## Zymomonas mobilis Iron-containing alcohol dehydrogenase (ZMO1771)

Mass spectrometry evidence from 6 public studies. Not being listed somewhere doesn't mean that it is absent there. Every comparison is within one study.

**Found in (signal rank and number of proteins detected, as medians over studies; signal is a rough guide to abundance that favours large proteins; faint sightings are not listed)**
  cultured cells — rank 170 of 1500 (6 studies, 140 to 190)

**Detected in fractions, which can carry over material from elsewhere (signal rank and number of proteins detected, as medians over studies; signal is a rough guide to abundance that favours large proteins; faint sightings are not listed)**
  cultured cells, culture medium — rank 200 of 1200 (1 study)

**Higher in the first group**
  Zymomonas mobilis ZM4 cultures grown anaerobically; 0.15 M isobutanol vs untreated minimal medium: 1.7-fold (n=4)

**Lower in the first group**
  extracellular fraction (culture supernatant) of Zymomonas mobilis ZM4 expressing Caulobacter crescentus glycosyl hydrolase GH3; cellobiose-adapted growth vs glucose growth: 1.5-fold (n=3)
  extracellular fraction (culture supernatant) of Zymomonas mobilis ZM4 expressing Caulobacter crescentus glycosyl hydrolase GH3; sucrose-adapted growth vs glucose growth: 1.5-fold (n=3)